# Polar metabolites (HILIC negative mode) in SUCLA2-mutant versus control human fibroblasts in proliferative culture

Succinyl-CoA ligase converts succinyl-CoA to succinate in the mitochondrial TCA cycle, and recessive mutations in its SUCLA2 subunit cause a mitochondrial encephalomyopathy. Proliferating fibroblasts from such patients were compared with fibroblasts from patients with other mitochondrial diseases. Metabolites were measured by HILIC LC-MS in negative ion mode.

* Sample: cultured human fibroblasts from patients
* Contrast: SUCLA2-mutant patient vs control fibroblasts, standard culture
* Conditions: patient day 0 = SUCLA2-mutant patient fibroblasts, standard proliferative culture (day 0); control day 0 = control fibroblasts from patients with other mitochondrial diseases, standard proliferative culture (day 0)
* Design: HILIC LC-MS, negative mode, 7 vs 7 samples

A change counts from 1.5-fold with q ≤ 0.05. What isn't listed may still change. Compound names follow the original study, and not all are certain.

Of 174 compounds compared, none was higher and 3 lower in “patient day 0” than in “control day 0”.

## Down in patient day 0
Molecule	Fold change	Same direction in
Argininosuccinic acid	4.3×	7/7
Aspartic acid	2.7×	7/7
Fumaric acid	1.5×	7/7

Fumarate, aspartate and argininosuccinate are all lower in SUCLA2-mutant cells. These metabolites lie downstream of the blocked succinyl-CoA ligase step, since aspartate is made from oxaloacetate generated further along the cycle. Lower aspartate in the mutant lines is also seen after low-serum culture. The controls are themselves mitochondrial disease lines, so the comparison may understate differences from healthy fibroblasts.